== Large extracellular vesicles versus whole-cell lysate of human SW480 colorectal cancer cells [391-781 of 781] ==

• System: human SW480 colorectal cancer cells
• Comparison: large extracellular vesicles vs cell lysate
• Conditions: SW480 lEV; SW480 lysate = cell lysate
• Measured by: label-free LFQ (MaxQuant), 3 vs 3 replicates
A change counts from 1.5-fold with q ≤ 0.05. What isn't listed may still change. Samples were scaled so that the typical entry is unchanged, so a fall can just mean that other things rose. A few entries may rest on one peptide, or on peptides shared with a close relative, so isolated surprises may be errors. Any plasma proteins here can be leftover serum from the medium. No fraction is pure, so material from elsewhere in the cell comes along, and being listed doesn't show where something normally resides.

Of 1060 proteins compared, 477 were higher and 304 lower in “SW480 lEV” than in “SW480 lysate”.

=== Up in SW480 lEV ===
gene,description,fold change
RAB6D,Ras-related protein Rab-6D,5.8×
EZR,Ezrin,5.6×
CDC42,Cell division control protein 42 homolog,5.5×
TFRC,Transferrin receptor protein 1,5.4×
CYRIB,CYFIP-related Rac1 interactor B,5.3×
ASNS,Asparagine synthetase [glutamine-hydrolyzing],5.3×
RAB11B,Ras-related protein Rab-11B,5.2×
RHOA,Transforming protein RhoA,5.1×
ALDOC,Fructose-bisphosphate aldolase C,4.9×
CLIC1,Chloride intracellular channel protein 1,4.9×
VASP,Vasodilator-stimulated phosphoprotein,4.8×
CAPG,Macrophage-capping protein,4.8×
CAPZA2,F-actin-capping protein subunit alpha-2,4.8×
PDCD6IP,Programmed cell death 6-interacting protein,4.6×
WDR1,WD repeat-containing protein 1,4.4×
FLOT1,Flotillin-1,4.3×
TNKS1BP1,182 kDa tankyrase-1-binding protein,4.3×
SFN,14-3-3 protein sigma,4.2×
FIBP,Acidic fibroblast growth factor intracellular-binding protein,4.2×
RAB8A,Ras-related protein Rab-8A,4.1×
CORO1C,Coronin-1C,4.1×
S100A10,Protein S100-A10,4.1×
YWHAG,14-3-3 protein gamma,4×
ARF1,ADP-ribosylation factor 1,4×
ANXA1,Annexin A1,4×
PLS1,Plastin-1,3.9×
ANXA4,Annexin A4,3.9×
RSU1,Ras suppressor protein 1,3.8×
MYOF,Myoferlin,3.8×
FLOT2,"Flotillin-2 (HCG1998851, isoform CRA_h)",3.8×
GOT1,"Aspartate aminotransferase, cytoplasmic",3.8×
ACTC1,"Actin, alpha cardiac muscle 1",3.8×
S100A13,Protein S100-A13,3.8×
PDLIM7,PDZ and LIM domain protein 7,3.7×
PPP3CA,Protein phosphatase 3 catalytic subunit alpha,3.7×
CAPZB,"Capping protein (Actin filament) muscle Z-line, beta, isoform CRA_a (F-actin-capping protein subunit beta)",3.7×
HPCAL1,Hippocalcin-like protein 1,3.7×
TMOD3,Tropomodulin-3,3.6×
ALDOA,Fructose-bisphosphate aldolase A,3.5×
GRB2,Growth factor receptor-bound protein 2,3.5×
CALM2,Calmodulin-2,3.5×
VSNL1,Visinin-like protein 1,3.4×
SEPTIN7,Septin-7,3.4×
RAB10,Ras-related protein Rab-10,3.4×
CSRP1,Cysteine and glycine-rich protein 1,3.3×
WARS1,"Tryptophan--tRNA ligase, cytoplasmic",3.3×
VPS28,Vacuolar protein sorting-associated protein 28 homolog,3.3×
RAB5A,Ras-related protein Rab-5A,3.3×
ROCK2,Rho-associated protein kinase 2,3.3×
TWF2,Twinfilin-2,3.2×
AHNAK,Neuroblast differentiation-associated protein AHNAK,3.2×
GMFB,Glia maturation factor beta,3.2×
YWHAZ,14-3-3 protein zeta/delta,3.2×
ZC3HAV1,Zinc finger CCCH-type antiviral protein 1,3.2×
YWHAE,14-3-3 protein epsilon,3.2×
TM9SF2,Transmembrane 9 superfamily member 2,3.1×
S100A6,Protein S100 (S100 calcium-binding protein),3.1×
DBN1,Drebrin,3.1×
MYL6,Myosin light polypeptide 6,3×
CFL1,Cofilin-1,3×
MYL1,"Myosin light chain 1/3, skeletal muscle isoform",3×
LASP1,LIM and SH3 domain protein 1,3×
ILK,Scaffold protein ILK,3×
RAB5C,Ras-related protein Rab-5C,2.9×
VAMP2,Vesicle-associated membrane protein 2,2.9×
SEPTIN2,Septin-2,2.9×
KIF5B,Kinesin-1 heavy chain,2.9×
TLN1,Talin-1,2.9×
ANXA5,Annexin A5,2.9×
CRK,Adapter molecule crk,2.9×
PDLIM5,PDZ and LIM domain protein 5,2.9×
GDI2,Rab GDP dissociation inhibitor beta,2.8×
LGALS3,Galectin-3,2.8×
CMIP,C-Maf-inducing protein,2.8×
CKB,Creatine kinase B-type,2.8×
PARVA,"Alpha-parvin (Parvin, alpha, isoform CRA_c)",2.8×
MAP2K1,Dual specificity mitogen-activated protein kinase kinase 1,2.8×
SH3BGRL3,SH3 domain-binding glutamic acid-rich-like protein 3,2.8×
LDHA,L-lactate dehydrogenase A chain,2.7×
DSTN,Destrin,2.7×
PRDX5,"Peroxiredoxin-5, mitochondrial",2.7×
ARF4,ADP-ribosylation factor 4,2.7×
CHMP1B,Charged multivesicular body protein 1b,2.6×
CTTN,Src substrate cortactin,2.6×
C11orf54,Ester hydrolase C11orf54,2.6×
PITPNB,Phosphatidylinositol transfer protein beta isoform,2.6×
YWHAH,14-3-3 protein eta,2.6×
PDLIM4,PDZ and LIM domain protein 4,2.5×
ANXA2,Annexin A2,2.5×
MIF,Macrophage migration inhibitory factor,2.5×
PPP1CB,Serine/threonine-protein phosphatase PP1-beta catalytic subunit,2.4×
CTNNB1,Catenin beta-1,2.4×
SYK,Tyrosine-protein kinase SYK,2.4×
YWHAB,14-3-3 protein beta/alpha,2.4×
PPP1CA,Serine/threonine-protein phosphatase PP1-alpha catalytic subunit,2.4×
CRKL,Crk-like protein,2.4×
PDCD6,Programmed cell death protein 6,2.3×
GPI,Glucose-6-phosphate isomerase,2.3×
NAPA,Alpha-soluble NSF attachment protein,2.3×
RAB7A,Ras-related protein Rab-7a,2.3×
YKT6,Synaptobrevin homolog YKT6,2.3×
MOB1A,MOB kinase activator 1A,2.3×
SERPINB1,Leukocyte elastase inhibitor,2.3×
KIF14,Kinesin-like protein KIF14,2.3×
SERPINB6,"Serpin B6 (Serpin peptidase inhibitor, clade B (Ovalbumin), member 6, isoform CRA_d)",2.3×
NAPG,Gamma-soluble NSF attachment protein,2.2×
ARL3,ADP-ribosylation factor-like protein 3,2.2×
PGK1,Phosphoglycerate kinase 1,2.2×
PAFAH1B1,Platelet-activating factor acetylhydrolase IB subunit beta,2.2×
S100A11,Protein S100-A11,2.2×
PITPNA,Phosphatidylinositol transfer protein alpha isoform,2.1×
TPM4,Tropomyosin alpha-4 chain,2.1×
CPNE3,Copine-3,2.1×
MDH1,"Malate dehydrogenase, cytoplasmic",2.1×
PNP,Purine nucleoside phosphorylase,2.1×
VIL1,Villin-1,2.1×
SOD1,Superoxide dismutase [Cu-Zn],2.1×
PHGDH,D-3-phosphoglycerate dehydrogenase,2×
RAB14,Ras-related protein Rab-14,2×
NPEPPS,Aminopeptidase (EC 3.4.11.-),2×
S100A4,Protein S100-A4,2×
CORO1B,Coronin-1B,2×
EFHD2,EF-hand domain-containing protein D2,2×
PDZD11,PDZ domain-containing protein 11,2×
LIMS4,LIM and senescent cell antigen-like-containing domain protein,2×
PDXK,Pyridoxal kinase,2×
SPTBN1,"Spectrin beta chain, non-erythrocytic 1",2×
RAB21,Ras-related protein Rab-21,1.9×
FSCN1,Fascin,1.9×
DYNLRB1,Dynein light chain roadblock-type 1,1.9×
RAB1A,Ras-related protein Rab-1A,1.9×
CMPK1,UMP-CMP kinase,1.9×
TAGLN2,Transgelin-2,1.9×
ABHD14B,Putative protein-lysine deacylase ABHD14B,1.9×
AKR1A1,Aldo-keto reductase family 1 member A1,1.9×
ANXA3,Annexin A3,1.9×
DYNC1H1,Cytoplasmic dynein 1 heavy chain 1,1.9×
SYNGR2,Synaptogyrin-2,1.9×
UGP2,UTP--glucose-1-phosphate uridylyltransferase,1.9×
CAP1,Adenylyl cyclase-associated protein 1,1.8×
NAMPT,Nicotinamide phosphoribosyltransferase,1.8×
SPTAN1,"Spectrin alpha chain, non-erythrocytic 1",1.8×
ATP6V1E1,V-type proton ATPase subunit E 1,1.8×
USP9X,Ubiquitin carboxyl-terminal hydrolase 9X,1.8×
HSPA1B,Heat shock 70 kDa protein 1B,1.8×
GNPDA1,Glucosamine-6-phosphate deaminase 1,1.8×
SCRN1,Secernin-1,1.8×
GLOD4,Glyoxalase domain-containing protein 4,1.8×
SEPTIN9,Septin-9,1.8×
PYGL,"Glycogen phosphorylase, liver form",1.8×
EEF1A2,Elongation factor 1-alpha 2,1.7×
OXSR1,Serine/threonine-protein kinase OSR1,1.7×
UBE2K,Ubiquitin-conjugating enzyme E2 K,1.7×
AP2M1,AP-2 complex subunit mu,1.7×
ENO1,Alpha-enolase,1.7×
GAPDH,Glyceraldehyde-3-phosphate dehydrogenase,1.7×
CPNE1,Copine-1,1.7×
ISOC1,Isochorismatase domain-containing protein 1,1.7×
TPM3,Tropomyosin alpha-3 chain,1.7×
OLA1,Obg-like ATPase 1,1.7×
GLO1,Lactoylglutathione lyase,1.7×
CAPN2,Calpain-2 catalytic subunit,1.6×
AKR7A2,Aflatoxin B1 aldehyde reductase member 2,1.6×
PAFAH1B2,Platelet-activating factor acetylhydrolase IB subunit alpha2,1.6×
ACLY,ATP-citrate synthase,1.6×
GSTO1,Glutathione S-transferase omega-1,1.6×
PSAT1,Phosphoserine aminotransferase,1.6×
YWHAQ,14-3-3 protein theta,1.6×
CNN2,Calponin,1.6×
PSPH,Phosphoserine phosphatase,1.6×
TPI1,Triosephosphate isomerase,1.6×
SORD,Sorbitol dehydrogenase,1.6×
RAB2A,Ras-related protein Rab-2A,1.5×
ARHGDIA,Rho GDP-dissociation inhibitor 1,1.5×

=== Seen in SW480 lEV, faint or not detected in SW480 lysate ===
symbol,name,replicates detected
ACY1,Aminoacylase-1,3/3
PTPRE,Receptor-type tyrosine-protein phosphatase epsilon,3/3
DNM1,Dynamin-1,3/3
PVR,Poliovirus receptor,3/3
ABCC4,ATP-binding cassette sub-family C member 4,3/3
SLC12A4,Solute carrier family 12 member 4,3/3
DEPDC7,DEP domain-containing protein 7,3/3
CCM2,Cerebral cavernous malformations 2 protein,3/3
RAB23,Ras-related protein Rab-23,3/3
CYSTM1,Cysteine-rich and transmembrane domain-containing protein 1,3/3
EMP3,Epithelial membrane protein 3,3/3
CORO7,Coronin-7,3/3
TOLLIP,Toll-interacting protein,3/3
MMP14,Matrix metalloproteinase-14,3/3
TBC1D10B,TBC1 domain family member 10B,3/3
LRCH1,Leucine-rich repeat and calponin homology domain-containing protein 1,3/3
CD2AP,CD2-associated protein,3/3
RASA2,Ras GTPase-activating protein 2,3/3
TOM1L1,TOM1-like protein 1,3/3
AP2S1,AP-2 complex subunit sigma,3/3
FRMD8,FERM domain-containing protein 8,3/3
CNNM4,Metal transporter CNNM4,3/3
TBC1D10A,"TBC1 domain family member 10A (TBC1 domain family, member 10A, isoform CRA_e)",3/3
MYO15B,Unconventional myosin-XVB,3/3
FMNL1,Formin-like protein 1,3/3
SLC29A2,Equilibrative nucleoside transporter 2,3/3
ATP11C,Phospholipid-transporting ATPase IG,3/3
CTDSPL,CTD small phosphatase-like protein,3/3
CSK,Tyrosine-protein kinase CSK,3/3
RAB8B,Ras-related protein Rab-8B,3/3
ULBP3,UL16-binding protein 3,3/3
GNG10,Guanine nucleotide-binding protein G(I)/G(S)/G(O) subunit gamma-10,3/3
XPO7,Exportin-7,3/3
SYT1,Synaptotagmin-1,3/3
FGD4,"FYVE, RhoGEF and PH domain-containing protein 4",3/3
PHLDA2,Pleckstrin homology-like domain family A member 2,3/3
PANX1,Pannexin-1,3/3
KYAT1,Kynurenine--oxoglutarate transaminase 1,3/3
AKAP12,A-kinase anchor protein 12,3/3
PSEN1,Presenilin-1,3/3
MARK3,MAP/microtubule affinity-regulating kinase 3,3/3
TNS4,Tensin-4,3/3
PLK1,Serine/threonine-protein kinase PLK1,3/3

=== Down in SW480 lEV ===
gene,protein name,fold change
RPL37A,"60S ribosomal protein L37a (Ribosomal protein L37a, isoform CRA_c)",4.5×
RPS25,Small ribosomal subunit protein eS25,4.5×
FKBP3,Peptidyl-prolyl cis-trans isomerase FKBP3,4.4×
DDX6,Probable ATP-dependent RNA helicase DDX6,4.4×
NACA,Nascent polypeptide-associated complex subunit alpha,4.4×
RPL27,Large ribosomal subunit protein eL27,4.4×
RPS15A,Small ribosomal subunit protein uS8,4.3×
P4HB,Protein disulfide-isomerase,4.3×
RPL9,Large ribosomal subunit protein uL6,4.3×
RPL21,Large ribosomal subunit protein eL21,4.3×
PABPC1,Polyadenylate-binding protein 1,4.3×
RPL30,60S ribosomal protein L30,4.3×
RPL5,Large ribosomal subunit protein uL18,4.2×
EIF6,Eukaryotic translation initiation factor 6,4.2×
BUB3,Mitotic checkpoint protein BUB3,4.2×
GMPS,GMP synthase [glutamine-hydrolyzing],4.1×
RPS17,Small ribosomal subunit protein eS17,4.1×
RRM1,Ribonucleoside-diphosphate reductase large subunit,4×
RPS10-NUDT3,RPS10-NUDT3 readthrough,4×
EEF1D,Elongation factor 1-delta,3.9×
COPB2,Coatomer subunit beta',3.9×
PDAP1,28 kDa heat- and acid-stable phosphoprotein,3.9×
HUWE1,E3 ubiquitin-protein ligase HUWE1,3.8×
TTLL12,Tubulin--tyrosine ligase-like protein 12,3.8×
TPP2,Tripeptidyl-peptidase 2,3.8×
PCNA,Proliferating cell nuclear antigen,3.8×
COPZ1,Coatomer subunit zeta-1,3.7×
PSMC1,26S proteasome regulatory subunit 4,3.7×
RPS11,Small ribosomal subunit protein uS17,3.6×
EIF3E,Eukaryotic translation initiation factor 3 subunit E,3.6×
CKAP5,Cytoskeleton-associated protein 5,3.5×
SMARCA5,SWI/SNF-related matrix-associated actin-dependent regulator of chromatin subfamily A member 5,3.4×
PCBP1,Poly(rC)-binding protein 1,3.4×
CALR,Calreticulin,3.4×
PSMC3,26S proteasome regulatory subunit 6A,3.4×
RPS8,Small ribosomal subunit protein eS8,3.3×
PSMC5,26S proteasome regulatory subunit 8,3.3×
RPL22,Large ribosomal subunit protein eL22,3.3×
RPL11,Large ribosomal subunit protein uL5,3.2×
LAP3,Cytosol aminopeptidase,3.2×
RPL18,60S ribosomal protein L18,3.2×
EIF2S1,Eukaryotic translation initiation factor 2 subunit 1,3.2×
PDCD5,Programmed cell death protein 5,3.1×
RPL7,Large ribosomal subunit protein uL30,3.1×
RPS16,Small ribosomal subunit protein uS9,3.1×
RACK1,Small ribosomal subunit protein RACK1,3.1×
RPS20,Small ribosomal subunit protein uS10,3.1×
PSMB6,Proteasome subunit beta type-6,3.1×
RPS4X,"Small ribosomal subunit protein eS4, X isoform",3×
EPRS1,Bifunctional glutamate/proline--tRNA ligase,3×
ADSL,Adenylosuccinate lyase (ASL) (EC 4.3.2.2) (Adenylosuccinase),3×
RPS3A,Small ribosomal subunit protein eS1,3×
RPL10,60S ribosomal protein L10,3×
EIF3M,Eukaryotic translation initiation factor 3 subunit M,3×
RPL14,60S ribosomal protein L14,3×
PPIB,Peptidyl-prolyl cis-trans isomerase B,3×
ESYT1,Extended synaptotagmin-1,2.9×
PRDX4,Peroxiredoxin-4,2.9×
IPO5,Importin-5,2.9×
EEF1B2,Elongation factor 1-beta,2.9×
HSP90AB2P,Putative heat shock protein HSP 90-beta 2,2.9×
DSP,Desmoplakin,2.9×
RPS18,Small ribosomal subunit protein uS13,2.8×
CYCS,Cytochrome c,2.8×
RPS3,Small ribosomal subunit protein uS3,2.8×
PSMD1,26S proteasome non-ATPase regulatory subunit 1,2.8×
VAPB,Vesicle-associated membrane protein-associated protein B/C,2.8×
RPS6,Small ribosomal subunit protein eS6,2.8×
EIF4A1,Eukaryotic initiation factor 4A-I,2.8×
DPYSL3,Dihydropyrimidinase-related protein 3,2.8×
PSMG1,Proteasome assembly chaperone 1,2.8×
CUL4A,Cullin-4A,2.7×
TNPO1,Transportin-1,2.7×
PSMA3,Proteasome subunit alpha type-3,2.7×
RPL12,Large ribosomal subunit protein uL11,2.7×
RPS7,Small ribosomal subunit protein eS7,2.7×
PSMC4,26S proteasome regulatory subunit 6B,2.7×
CCT7,T-complex protein 1 subunit eta,2.7×
EIF4G2,"Eukaryotic translation initiation factor 4 gamma 2 (Eukaryotic translation initiation factor 4 gamma, 2, isoform CRA_b)",2.6×
RPS9,Small ribosomal subunit protein uS4,2.6×
FARSA,Phenylalanine--tRNA ligase alpha subunit,2.6×
CCT5,T-complex protein 1 subunit epsilon,2.6×
RPSA,40S ribosomal protein SA,2.6×
HSP90AB1,Heat shock protein HSP 90-beta,2.6×
EIF3I,Eukaryotic translation initiation factor 3 subunit I,2.6×
TUBB,Tubulin beta chain,2.6×
CCT3,T-complex protein 1 subunit gamma,2.6×
ABCE1,ATP-binding cassette sub-family E member 1,2.5×
RPL6,Large ribosomal subunit protein eL6,2.5×
MARS1,"Methionine--tRNA ligase, cytoplasmic",2.5×
DDX3X,ATP-dependent RNA helicase DDX3X,2.5×
RAN,GTP-binding nuclear protein Ran,2.5×
PSMA4,Proteasome subunit alpha type (EC 3.4.25.1),2.5×
PSMD3,26S proteasome non-ATPase regulatory subunit 3,2.5×
USP5,Ubiquitin carboxyl-terminal hydrolase 5,2.4×
TCP1,T-complex protein 1 subunit alpha,2.4×
TALDO1,Transaldolase,2.4×
RPS2,Small ribosomal subunit protein uS5,2.4×
CCT4,T-complex protein 1 subunit delta,2.4×
SRM,Spermidine synthase,2.4×
PSMB5,Proteasome subunit beta type-5,2.4×
TUBA1C,Tubulin alpha chain,2.4×
EIF4H,Eukaryotic translation initiation factor 4H,2.4×
RPS26,Small ribosomal subunit protein eS26,2.4×
PTGES3,Prostaglandin E synthase 3,2.4×
EEF1G,Elongation factor 1-gamma,2.4×
EIF5B,Eukaryotic translation initiation factor 5B,2.4×
GSPT1,Eukaryotic peptide chain release factor GTP-binding subunit ERF3A,2.4×
CCT2,T-complex protein 1 subunit beta,2.3×
SEC24C,Protein transport protein Sec24C,2.3×
PSMD8,26S proteasome non-ATPase regulatory subunit 8,2.3×
VAPA,Vesicle-associated membrane protein-associated protein A,2.3×
QARS1,Glutamine--tRNA ligase,2.3×
IDE,Insulin-degrading enzyme,2.3×
RPS15,40S ribosomal protein S15,2.3×
EIF3G,Eukaryotic translation initiation factor 3 subunit G,2.2×
RAD23B,UV excision repair protein RAD23 homolog B,2.2×
RPLP0,Large ribosomal subunit protein uL10,2.2×
PSMC2,26S proteasome regulatory subunit 7,2.2×
TUBB8,Tubulin beta-8 chain,2.2×
STRAP,Serine-threonine kinase receptor-associated protein,2.2×
CCT6A,T-complex protein 1 subunit zeta,2.2×
AIMP1,Aminoacyl tRNA synthase complex-interacting multifunctional protein 1,2.1×
RPS13,Small ribosomal subunit protein uS15,2.1×
COPA,Coatomer subunit alpha,2.1×
KPNA2,Importin subunit alpha-1,2.1×
PSMA1,Proteasome subunit alpha type-1,2.1×
PRMT5,Protein arginine N-methyltransferase 5,2.1×
MAPRE1,Microtubule-associated protein RP/EB family member 1,2.1×
RTCB,RNA-splicing ligase RtcB homolog,2.1×
STIP1,Stress-induced-phosphoprotein 1,2×
TUBA1B,Tubulin alpha-1B chain,2×
PSMD14,26S proteasome non-ATPase regulatory subunit 14,2×
TUBA4A,Tubulin alpha-4A chain,2×
PGRMC1,Membrane-associated progesterone receptor component 1,2×
ERP29,Endoplasmic reticulum resident protein 29,2×
CCT8,T-complex protein 1 subunit theta,2×
NAP1L1,Nucleosome assembly protein 1-like 1,2×
PSMC6,26S proteasome regulatory subunit 10B,2×
PSMD12,26S proteasome non-ATPase regulatory subunit 12,2×
PSMD13,26S proteasome non-ATPase regulatory subunit 13,2×
TUBA1A,Tubulin alpha-1A chain,2×
NUDC,Nuclear migration protein nudC,2×
SND1,Staphylococcal nuclease domain-containing protein 1,2×
RPL10A,Large ribosomal subunit protein uL1,1.9×
HSPB1,Heat shock protein beta-1,1.9×
GMDS,"GDP-mannose 4,6 dehydratase",1.9×
CACYBP,Calcyclin-binding protein,1.8×
YARS1,"Tyrosine--tRNA ligase, cytoplasmic",1.8×
LAD1,Ladinin-1 (Lad-1),1.8×
UBA1,Ubiquitin-like modifier-activating enzyme 1,1.8×
TARS1,"Threonine--tRNA ligase 1, cytoplasmic",1.8×
PSMA5,Proteasome subunit alpha type-5,1.8×
STMN1,Stathmin,1.8×
RPL17,60S ribosomal protein L17,1.8×
CSE1L,Exportin-2,1.8×
EEF1A1,Elongation factor 1-alpha 1,1.7×
PSMA7,Proteasome subunit alpha type-7,1.7×
PRKAR1A,cAMP-dependent protein kinase type I-alpha regulatory subunit,1.7×
FKBP4,Peptidyl-prolyl cis-trans isomerase FKBP4,1.6×
EIF5A,Eukaryotic translation initiation factor 5A-1,1.6×
ERO1A,ERO1-like protein alpha,1.6×
RANBP1,Ran-specific GTPase-activating protein,1.6×
TUBB3,Tubulin beta-3 chain,1.6×
EIF5,Eukaryotic translation initiation factor 5,1.6×
ACOT7,Cytosolic acyl coenzyme A thioester hydrolase,1.6×
PEPD,Xaa-Pro dipeptidase,1.6×
PSMA6,Proteasome subunit alpha type (EC 3.4.25.1),1.5×
RPS24,40S ribosomal protein S24,1.5×
RARS1,"Arginine--tRNA ligase, cytoplasmic",1.5×
BOLA2,BolA-like protein 2,1.5×
TUBB4B,Tubulin beta-4B chain,1.5×
PSMA2,Proteasome subunit alpha type-2,1.5×
EIF2S3,Eukaryotic translation initiation factor 2 subunit 3,1.5×